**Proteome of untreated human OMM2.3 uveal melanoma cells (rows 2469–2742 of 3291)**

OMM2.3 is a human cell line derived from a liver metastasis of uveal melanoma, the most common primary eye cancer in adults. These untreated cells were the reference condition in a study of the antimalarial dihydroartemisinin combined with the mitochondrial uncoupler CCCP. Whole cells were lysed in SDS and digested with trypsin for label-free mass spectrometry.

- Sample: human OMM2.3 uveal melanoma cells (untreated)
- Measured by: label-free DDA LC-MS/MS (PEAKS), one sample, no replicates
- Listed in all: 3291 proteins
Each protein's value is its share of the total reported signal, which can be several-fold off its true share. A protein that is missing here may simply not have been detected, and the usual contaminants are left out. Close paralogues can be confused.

PLPP2 (Phospholipid phosphatase 2) [K7EMK9]: 13 ppm; RBX1 (E3 ubiquitin-protein ligase RBX1) [P62877]: 13 ppm; AP3S1 (AP-3 complex subunit sigma-1) [Q92572]: 13 ppm; PAPSS1 (Bifunctional 3'-phosphoadenosine 5'-phosphosulfate synthase 1) [O43252]: 13 ppm; ATOX1 (Copper transport protein ATOX1) [E5RGN3]: 13 ppm; MYADM (Myeloid-associated differentiation marker) [C9JZL8]: 13 ppm; SPECC1 (Cytospin-B) [Q5M775]: 13 ppm; CORO7-PAM16 (Coronin) [A0A0A6YYL4]: 13 ppm; DYNLRB1 (Dynein light chain roadblock-type 1) [Q9NP97]: 13 ppm; H6PD (GDH/6PGL endoplasmic bifunctional protein) [O95479]: 13 ppm; ZNF787 (Zinc finger protein 787) [Q6DD87]: 13 ppm; TOX4 (TOX high mobility group box family member 4) [O94842]: 13 ppm; TOM1 (Target of Myb1 membrane trafficking protein) [O60784]: 13 ppm; SLC31A1 (High affinity copper uptake protein 1) [O15431]: 13 ppm; RUSF1 (RUS family member 1) [Q96GQ5]: 13 ppm; FARS2 (Phenylalanine--tRNA ligase mitochondrial) [A0A3B3ITR6]: 13 ppm; NEDD8 (NEDD8 ubiquitin like modifier) [F8VSA6]: 12 ppm; PPP1R9B (Neurabin-2) [Q96SB3]: 12 ppm; CPVL (Probable serine carboxypeptidase CPVL) [Q9H3G5]: 12 ppm; PDLIM5 (PDZ and LIM domain protein 5) [Q96HC4]: 12 ppm; PURB (Transcriptional regulator protein Pur-beta) [Q96QR8]: 12 ppm; FAS (Tumor necrosis factor receptor superfamily member 6) [P25445]: 12 ppm; HINT2 (Adenosine 5'-monophosphoramidase HINT2) [Q9BX68]: 12 ppm; MMTAG2 (Multiple myeloma tumor-associated protein 2) [Q9BU76]: 12 ppm.
FASTKD2 (FAST kinase domain-containing protein 2, mitochondrial) [Q9NYY8]: 12 ppm; MPST (3-mercaptopyruvate sulfurtransferase) [P25325]: 12 ppm; PALM2AKAP2 (PALM2-AKAP2 fusion protein) [Q9Y2D5]: 12 ppm; ZNF384 (Zinc finger protein 384) [Q8TF68]: 12 ppm; SRBD1 (S1 RNA-binding domain-containing protein 1) [Q8N5C6]: 12 ppm; AKAP12 (A-kinase anchor protein 12) [Q02952]: 12 ppm; TOMM34 (Mitochondrial import receptor subunit TOM34) [Q15785]: 12 ppm; UBAC2 (Ubiquitin-associated domain-containing protein 2) [X6R5E5]: 12 ppm; UPP1 (Uridine phosphorylase 1) [Q16831]: 12 ppm; PTPN23 (Tyrosine-protein phosphatase non-receptor type 23) [Q9H3S7]: 12 ppm; INTS1 (Integrator complex subunit 1) [Q8N201]: 12 ppm; CSNK2A2 (Casein kinase II subunit alpha') [P19784]: 12 ppm; PDCD10 (Programmed cell death protein 10) [C9J6F3]: 12 ppm; ARFGAP1 (ADP-ribosylation factor GTPase-activating protein 1) [E5RHT6]: 12 ppm; ATP13A1 (Endoplasmic reticulum transmembrane helix translocase) [Q9HD20]: 12 ppm; NDRG1 (Protein NDRG1) [Q92597]: 12 ppm; DHX38 (Pre-mRNA-splicing factor ATP-dependent RNA helicase PRP16) [Q92620]: 12 ppm; PRPS1 (Ribose-phosphate pyrophosphokinase 1) [B1ALA9]: 12 ppm; DUT (Deoxyuridine 5'-triphosphate nucleotidohydrolase, mitochondrial) [P33316]: 12 ppm; VMA12 (Vacuolar ATPase assembly protein VMA12) [Q8N511]: 12 ppm; EIF4G1 (Eukaryotic translation initiation factor 4 gamma 1) [Q04637]: 12 ppm; GCFC2 (Intron Large complex component GCFC2) [P16383]: 12 ppm; SP3 (Transcription factor Sp3) [H0Y6K5]: 12 ppm; MRI1 (Methylthioribose-1-phosphate isomerase) [Q9BV20]: 12 ppm.
SCML2 (Sex comb on midleg-like protein 2) [Q9UQR0]: 12 ppm; QPCTL (Glutaminyl-peptide cyclotransferase-like protein) [Q9NXS2]: 12 ppm; ZNF148 (Zinc finger protein 148) [Q9UQR1]: 12 ppm; GABARAP (GABA type A receptor-associated protein) [H6UMI1]: 12 ppm; MMAB (Corrinoid adenosyltransferase) [F5H4Z7]: 12 ppm; KCTD15 (BTB/POZ domain-containing protein KCTD15) [Q96SI1]: 12 ppm; SNTB2 (Beta-2-syntrophin) [Q13425]: 12 ppm; BTF3L4 (Transcription factor BTF3 homolog 4) [Q96K17]: 12 ppm; CETN2 (Centrin-2) [P41208]: 12 ppm; SUGT1 (Protein SGT1 homolog) [Q9Y2Z0]: 12 ppm; DLG1 (Disks large homolog 1) [A0A0C4DFT3]: 11 ppm; DHRS1 (Dehydrogenase/reductase SDR family member 1) [Q96LJ7]: 11 ppm; CYP20A1 (Cytochrome P450 20A1) [Q6UW02]: 11 ppm; ATP5MF (ATP synthase F(0) complex subunit f, mitochondrial) [P56134]: 11 ppm; MRPL57 (Large ribosomal subunit protein mL63) [Q9BQC6]: 11 ppm; C6orf47 (Uncharacterized protein C6orf47) [O95873]: 11 ppm; SNX2 (Sorting nexin-2) [O60749]: 11 ppm; DNAJC10 (DnaJ homolog subfamily C member 10) [Q8IXB1]: 11 ppm; ATP5MF-PTCD1 (ATP5MF-PTCD1 readthrough) [G3V325]: 11 ppm; SPARC (SPARC) [P09486]: 11 ppm; DROSHA (Ribonuclease 3) [Q9NRR4]: 11 ppm; AAK1 (AP2-associated protein kinase 1) [Q2M2I8]: 11 ppm; NUDT19 (Acyl-coenzyme A diphosphatase NUDT19) [A8MXV4]: 11 ppm; MRPS24 (Small ribosomal subunit protein uS3m) [Q96EL2]: 11 ppm.
TCEAL3 (Transcription elongation factor A protein-like 3) [Q969E4]: 11 ppm; GNL1 (Guanine nucleotide-binding protein-like 1) [P36915]: 11 ppm; TACC1 (Transforming acidic coiled-coil-containing protein 1) [E7EVI4]: 11 ppm; WDR4 (tRNA (guanine-N(7)-)-methyltransferase non-catalytic subunit WDR4) [P57081]: 11 ppm; PPIL3 (Peptidyl-prolyl cis-trans isomerase-like 3) [Q9H2H8]: 11 ppm; CST3 (Cystatin-C) [P01034]: 11 ppm; MSI2 (cDNA FLJ56904 highly similar to RNA-binding protein Musashi homolog 2) [B4DHE8]: 11 ppm; MICOS10 (MICOS complex subunit MIC10) [A0A087WU07]: 11 ppm; GPAA1 (GPI-anchor transamidase component GPAA1) [O43292]: 11 ppm; UBTF (Nucleolar transcription factor 1) [E9PKP7]: 11 ppm; UFSP2 (Ufm1-specific protease 2) [Q9NUQ7]: 11 ppm; AASS (Alpha-aminoadipic semialdehyde synthase, mitochondrial) [Q9UDR5]: 11 ppm; SNX8 (Sorting nexin-8) [Q9Y5X2]: 11 ppm; MID1 (E3 ubiquitin-protein ligase Midline-1) [O15344]: 11 ppm; RHEB (GTP-binding protein Rheb) [Q15382]: 11 ppm; RAB3GAP1 (Rab3 GTPase-activating protein catalytic subunit) [Q15042]: 11 ppm; CTDP1 (RNA polymerase II subunit A C-terminal domain phosphatase) [K7EJD2]: 11 ppm; SLC26A6 (Solute carrier family 26 member 6) [A0A0C4DFT5]: 11 ppm; YIPF4 (Protein YIPF4) [H7C0D5]: 11 ppm; BTN2A1 (Butyrophilin subfamily 2 member A1) [Q7KYR7]: 11 ppm; SLC25A25 (Mitochondrial adenyl nucleotide antiporter SLC25A25) [Q6KCM7]: 11 ppm; PSMD10 (26S proteasome non-ATPase regulatory subunit 10) [B1AJY5]: 11 ppm; CSNK1D (Casein kinase I isoform delta) [P48730]: 11 ppm; ERBIN (Erbin) [Q96RT1]: 11 ppm.
CFAP20 (Cilia- and flagella-associated protein 20) [Q9Y6A4]: 11 ppm; DNAJB12 (DnaJ homolog subfamily B member 12) [Q9NXW2]: 11 ppm; POP4 (Ribonuclease P protein subunit p29) [O95707]: 11 ppm; IRF2BPL (Probable E3 ubiquitin-protein ligase IRF2BPL) [Q9H1B7]: 11 ppm; STK39 (STE20/SPS1-related proline-alanine-rich protein kinase) [Q9UEW8]: 11 ppm; TMEM237 (Transmembrane protein 237) [A0A087WWU1]: 11 ppm; UTP23 (rRNA-processing protein UTP23 homolog) [Q9BRU9]: 11 ppm; MED1 (Mediator of RNA polymerase II transcription subunit 1) [Q15648]: 10 ppm; TCEA3 (Transcription elongation factor A protein 3) [S4R3M9]: 10 ppm; TDRD7 (Tudor domain-containing protein 7) [Q8NHU6]: 10 ppm; NRF1 (Nuclear respiratory factor 1) [Q16656]: 10 ppm; GALE (UDP-glucose 4-epimerase) [Q14376]: 10 ppm; POLR3C (DNA-directed RNA polymerase III subunit RPC3) [Q9BUI4]: 10 ppm; RBM6 (RNA-binding protein 6) [P78332]: 10 ppm; CMTR1 (Cap-specific mRNA (nucleoside-2'-O-)-methyltransferase 1) [Q8N1G2]: 10 ppm; CHMP3 (Charged multivesicular body protein 3) [Q9Y3E7]: 10 ppm; DDA1 (DET1- and DDB1-associated protein 1) [Q9BW61]: 10 ppm; ERGIC2 (Endoplasmic reticulum-Golgi intermediate compartment protein 2) [Q96RQ1]: 10 ppm; EHD1 (EH domain-containing protein 1) [Q9H4M9]: 10 ppm; ATPAF2 (ATP synthase mitochondrial F1 complex assembly factor 2) [Q8N5M1]: 10 ppm; MLLT1 (Protein ENL) [Q03111]: 10 ppm; HDGFL3 (Hepatoma-derived growth factor-related protein 3) [Q9Y3E1]: 10 ppm; MDN1 (Midasin) [Q9NU22]: 10 ppm; EDEM3 (ER degradation-enhancing alpha-mannosidase-like protein 3) [Q9BZQ6]: 10 ppm.
GBF1 (Golgi-specific brefeldin A-resistance guanine nucleotide exchange factor 1) [Q92538]: 10 ppm; ANXA7 (Annexin A7) [P20073]: 10 ppm; PPME1 (Protein phosphatase methylesterase 1) [Q9Y570]: 10 ppm; ABCC2 (ATP-binding cassette sub-family C member 2) [Q92887]: 9.9 ppm; MOB1A (MOB kinase activator 1A) [Q9H8S9]: 9.9 ppm; RANBP9 (Ran-binding protein 9) [Q96S59]: 9.9 ppm; STXBP3 (Syntaxin-binding protein 3) [O00186]: 9.9 ppm; MIPEP (Mitochondrial intermediate peptidase) [Q99797]: 9.9 ppm; SLC33A1 (Acetyl-coenzyme A transporter 1) [O00400]: 9.8 ppm; MAP1S (Microtubule-associated protein 1S) [Q66K74]: 9.8 ppm; FAM114A1 (Protein NOXP20) [Q8IWE2]: 9.8 ppm; SRPK1 (SRSF protein kinase 1) [Q96SB4]: 9.7 ppm; SPRY4 (Protein sprouty homolog 4) [Q9C004]: 9.7 ppm; GLB1 (Beta-galactosidase) [P16278]: 9.7 ppm; LANCL2 (LanC-like protein 2) [Q9NS86]: 9.7 ppm; PTRHD1 (Putative peptidyl-tRNA hydrolase PTRHD1) [Q6GMV3]: 9.7 ppm; RSRC2 (Arginine/serine-rich coiled-coil protein 2) [Q7L4I2]: 9.7 ppm; KDSR (3-ketodihydrosphingosine reductase) [K7ERC8]: 9.7 ppm; TUBB6 (Tubulin beta-6 chain) [Q9BUF5]: 9.7 ppm; POU3F2 (POU domain, class 3, transcription factor 2) [P20265]: 9.6 ppm; YARS2 (Tyrosine--tRNA ligase) [H0YHS6]: 9.6 ppm; MCTS1 (Malignant T-cell-amplified sequence 1) [Q9ULC4]: 9.6 ppm; NT5C3A (5'-nucleotidase) [X6RM59]: 9.6 ppm; RELL1 (RELT-like protein 1) [D6RBN9]: 9.6 ppm.
UBL4A (Ubiquitin-like protein 4A) [P11441]: 9.6 ppm; STAG1 (Cohesin subunit SA-1) [Q8WVM7]: 9.6 ppm; AP2A2 (AP-2 complex subunit alpha-2) [O94973]: 9.5 ppm; GALNT1 (Polypeptide N-acetylgalactosaminyltransferase 1) [Q10472]: 9.5 ppm; SGPL1 (Sphingosine-1-phosphate lyase 1) [O95470]: 9.5 ppm; CASP3 (Caspase-3) [C9JXR7]: 9.4 ppm; TIMP2 (Metalloproteinase inhibitor 2) [P16035]: 9.4 ppm; ALG2 (Alpha-1,3/1,6-mannosyltransferase ALG2) [Q9H553]: 9.4 ppm; MIER1 (Mesoderm induction early response protein 1) [Q8N108]: 9.4 ppm; MTPAP (Poly(A) RNA polymerase, mitochondrial) [Q9NVV4]: 9.4 ppm; STK24 (Serine/threonine-protein kinase 24) [B4DR80]: 9.4 ppm; NAP1L1 (Nucleosome assembly protein 1-like 1) [H0YHC3]: 9.4 ppm; LIN7A (Protein lin-7 homolog A) [O14910]: 9.3 ppm; NDC80 (Kinetochore protein NDC80 homolog) [O14777]: 9.3 ppm; USP9X (Ubiquitin carboxyl-terminal hydrolase 9X) [Q93008]: 9.3 ppm; EML4 (Echinoderm microtubule-associated protein-like 4) [Q9HC35]: 9.3 ppm; TMEM120A (Transmembrane protein 120A) [A0A087WZA9]: 9.3 ppm; ATRX (Transcriptional regulator ATRX) [P46100]: 9.3 ppm; CARS2 (Probable cysteine--tRNA ligase, mitochondrial) [Q9HA77]: 9.3 ppm; PDCD5 (Programmed cell death protein 5) [O14737]: 9.2 ppm; UNC45A (Protein unc-45 homolog A) [Q9H3U1]: 9.2 ppm; CYFIP1 (Cytoplasmic FMR1-interacting protein 1) [Q7L576]: 9.2 ppm; PDK1 ([Pyruvate dehydrogenase (acetyl-transferring)] kinase isozyme 1, mitochondrial) [Q15118]: 9.2 ppm; TMF1 (TATA element modulatory factor) [P82094]: 9.2 ppm.
ACP5 (Tartrate-resistant acid phosphatase type 5) [P13686]: 9.1 ppm; PUS1 (tRNA pseudouridine synthase) [G8JLB3]: 9.1 ppm; ACYP1 (Acylphosphatase-1) [P07311]: 9.1 ppm; PI4KA (Phosphatidylinositol 4-kinase alpha) [P42356]: 9.1 ppm; SCRN1 (Secernin-1) [Q12765]: 9 ppm; BPTF (Nucleosome-remodeling factor subunit BPTF) [E7ETD6]: 9 ppm; DENR (Density-regulated protein) [O43583]: 9 ppm; MPC2 (Mitochondrial pyruvate carrier) [Q5R3B4]: 8.9 ppm; MBD1 (Methyl-CpG-binding domain protein 1) [A0A0A0MS90]: 8.9 ppm; FOXRED1 (FAD-dependent oxidoreductase domain-containing protein 1) [Q96CU9]: 8.9 ppm; CPNE8 (Copine-8) [E7ENV7]: 8.8 ppm; GATB (Glutamyl-tRNA(Gln) amidotransferase subunit B mitochondrial) [D6REA0]: 8.8 ppm; EIF2B2 (Translation initiation factor eIF2B subunit beta) [P49770]: 8.8 ppm; TAP2 (Antigen peptide transporter 2) [X5CMH5]: 8.8 ppm; ZGPAT (Zinc finger CCCH-type with G patch domain-containing protein) [Q8N5A5]: 8.8 ppm; TOR1A (Torsin-1A) [O14656]: 8.8 ppm; CC2D1A (Coiled-coil and C2 domain-containing protein 1A) [Q6P1N0]: 8.7 ppm; NCBP3 (Nuclear cap-binding protein subunit 3) [Q53F19]: 8.7 ppm; OGFR (Opioid growth factor receptor) [Q9NZT2]: 8.7 ppm; PNPO (Pyridoxine-5'-phosphate oxidase) [J3QQZ9]: 8.7 ppm; DPY19L1 (Probable C-mannosyltransferase DPY19L1) [A0A1B0GW05]: 8.6 ppm; ARF5 (ADP-ribosylation factor 5) [P84085]: 8.6 ppm; SEC23B (Protein transport protein SEC23) [A0A2R8YFH5]: 8.6 ppm; LRRFIP2 (Leucine-rich repeat flightless-interacting protein 2) [Q9Y608]: 8.5 ppm.
SSR2 (Translocon-associated protein subunit beta) [E9PQI4]: 8.5 ppm; RFX1 (MHC class II regulatory factor RFX1) [P22670]: 8.5 ppm; RAB3GAP2 (Rab3 GTPase-activating protein non-catalytic subunit) [Q9H2M9]: 8.4 ppm; MAT1A (S-adenosylmethionine synthase isoform type-1) [Q00266]: 8.3 ppm; DMAP1 (DNA methyltransferase 1-associated protein 1) [Q9NPF5]: 8.3 ppm; NDUFA5 (NADH dehydrogenase [ubiquinone] 1 alpha subcomplex subunit 5) [F8WAS3]: 8.3 ppm; ARL1 (ADP-ribosylation factor-like protein 1) [P40616]: 8.3 ppm; APOL2 (Apolipoprotein L2) [J3KQL8]: 8.3 ppm; ARMC6 (Armadillo repeat-containing protein 6) [Q6NXE6]: 8.3 ppm; GLE1 (mRNA export factor GLE1) [Q53GS7]: 8.3 ppm; PHRF1 (PHD and RING finger domain-containing protein 1) [B7ZM65]: 8.3 ppm; FRG1 (Protein FRG1) [Q14331]: 8.2 ppm; GORASP2 (Golgi reassembly-stacking protein 2) [Q9H8Y8]: 8.2 ppm; GET4 (Golgi to ER traffic protein 4 homolog) [Q7L5D6]: 8.2 ppm; JPT2 (Jupiter microtubule-associated homolog 2) [A6NGP5]: 8.2 ppm; EMC10 (ER membrane protein complex subunit 10) [Q5UCC4]: 8.2 ppm; SEPHS1 (Selenide, water dikinase 1) [P49903]: 8.2 ppm; NOA1 (Nitric oxide-associated protein 1) [Q8NC60]: 8.2 ppm; RBM33 (RNA-binding protein 33) [Q96EV2]: 8.2 ppm; UBA3 (NEDD8-activating enzyme E1 catalytic subunit) [Q8TBC4]: 8.2 ppm; UBLCP1 (Ubiquitin-like domain-containing CTD phosphatase 1) [Q8WVY7]: 8.1 ppm; RABL3 (Rab-like protein 3) [Q5HYI8]: 8.1 ppm; BAK1 (Bcl-2 homologous antagonist/killer) [A0A0A0MRG8]: 8.1 ppm; SMC5 (Structural maintenance of chromosomes protein 5) [Q8IY18]: 8.1 ppm.
TSSC4 (Protein TSSC4) [C9JJV1]: 8.1 ppm; SNX5 (Sorting nexin-5) [Q9Y5X3]: 8.1 ppm; TMEM63B (Mechanosensitive cation channel TMEM63B) [Q5T3F8]: 8.1 ppm; PREP (Prolyl endopeptidase) [P48147]: 8.1 ppm; TTC1 (Tetratricopeptide repeat protein 1) [Q99614]: 8.1 ppm; VAMP8 (Vesicle-associated membrane protein 8) [B8ZZT4]: 8 ppm; DIP2B (Disco-interacting protein 2 homolog B) [Q9P265]: 8 ppm; WAC (WW domain-containing adapter protein with coiled-coil) [Q9BTA9]: 8 ppm; TIMM23 (Mitochondrial import inner membrane translocase subunit Tim23) [O14925]: 7.9 ppm; MICAL3 ([F-actin]-monooxygenase MICAL3) [Q7RTP6]: 7.9 ppm; UBQLN2 (Ubiquilin-2) [Q9UHD9]: 7.9 ppm; PARP2 (Poly [ADP-ribose] polymerase) [G3V167]: 7.9 ppm; XPNPEP1 (Xaa-Pro aminopeptidase 1) [Q9NQW7]: 7.9 ppm; NDUFA2 (NADH dehydrogenase [ubiquinone] 1 alpha subcomplex subunit 2) [O43678]: 7.9 ppm; ORMDL2 (ORM1-like protein 2) [Q53FV1]: 7.8 ppm; TUBG1 (Tubulin gamma-1 chain) [P23258]: 7.8 ppm; NELFB (Negative elongation factor B) [Q8WX92]: 7.8 ppm; SCAF1 (Splicing factor, arginine/serine-rich 19) [Q9H7N4]: 7.8 ppm; ERG28 (Ergosterol biosynthetic protein 28 homolog) [Q9UKR5]: 7.8 ppm; IMPDH1 (Inosine-5'-monophosphate dehydrogenase) [C9J381]: 7.8 ppm; MYH14 (Myosin-14) [Q7Z406]: 7.7 ppm; CUL4A (Cullin-4A) [Q13619]: 7.7 ppm; ZNF281 (Zinc finger protein 281) [Q9Y2X9]: 7.7 ppm; YIF1B (Protein YIF1B) [Q5BJH7]: 7.7 ppm.
UGDH (UDP-glucose 6-dehydrogenase) [O60701]: 7.7 ppm; MRPS14 (Small ribosomal subunit protein uS14m) [O60783]: 7.7 ppm; XPO7 (Exportin-7) [Q9UIA9]: 7.7 ppm; SLC25A33 (Solute carrier family 25 member 33) [Q9BSK2]: 7.6 ppm; MARK3 (Non-specific serine/threonine protein kinase) [A0A0A0MSZ1]: 7.6 ppm; THOC3 (THO complex subunit 3) [Q96J01]: 7.6 ppm; NSD2 (Histone-lysine N-methyltransferase NSD2) [O96028]: 7.5 ppm; PBK (Lymphokine-activated killer T-cell-originated protein kinase) [E5RFX4]: 7.5 ppm; IPO9 (Importin-9) [Q96P70]: 7.5 ppm; UBE2Z (Ubiquitin-conjugating enzyme E2 Z) [Q9H832]: 7.5 ppm; MELTF (Melanotransferrin) [P08582]: 7.5 ppm; ATP6V1F (V-type proton ATPase subunit F) [Q16864]: 7.5 ppm; DYNC1LI2 (Cytoplasmic dynein 1 light intermediate chain 2) [J3KRI4]: 7.5 ppm; PPIL4 (Peptidyl-prolyl cis-trans isomerase-like 4) [Q8WUA2]: 7.5 ppm; PYCR3 (Pyrroline-5-carboxylate reductase 3) [Q53H96]: 7.5 ppm; MGAT2 (Alpha-1,6-mannosyl-glycoprotein 2-beta-N-acetylglucosaminyltransferase) [Q10469]: 7.4 ppm; NAB2 (NGFI-A-binding protein 2) [Q15742]: 7.4 ppm; ITGA1 (Integrin alpha-1) [P56199]: 7.4 ppm; MAPK14 (Mitogen-activated protein kinase 14) [Q16539]: 7.4 ppm; DNM1L (Dynamin-1-like protein) [O00429]: 7.4 ppm; SMARCA1 (SWI/SNF-related matrix-associated actin-dependent regulator of chromatin subfamily A member 1) [P28370]: 7.4 ppm; PRIM1 (DNA primase small subunit) [P49642]: 7.4 ppm; DGCR8 (Microprocessor complex subunit DGCR8) [Q8WYQ5]: 7.3 ppm; GOLM1 (Golgi membrane protein 1) [Q8NBJ4]: 7.3 ppm.
WBP2 (WW domain-binding protein 2) [K7EIJ0]: 7.3 ppm; WWTR1 (WW domain-containing transcription regulator protein 1) [Q9GZV5]: 7.3 ppm; ALG14 (UDP-N-acetylglucosamine transferase subunit ALG14) [Q96F25]: 7.3 ppm; C1orf198 (Uncharacterized protein C1orf198) [Q9H425]: 7.2 ppm; TADA3 (Transcriptional adapter 3) [O75528]: 7.2 ppm; XPNPEP3 (Xaa-Pro aminopeptidase 3) [Q9NQH7]: 7.2 ppm; UBE2T (Ubiquitin-conjugating enzyme E2 T) [Q9NPD8]: 7.2 ppm; COQ9 (Ubiquinone biosynthesis protein COQ9, mitochondrial) [O75208]: 7.2 ppm; PPP6R3 (Serine/threonine-protein phosphatase 6 regulatory subunit 3) [E9PKF6]: 7.1 ppm; GAA (Lysosomal alpha-glucosidase) [P10253]: 7.1 ppm.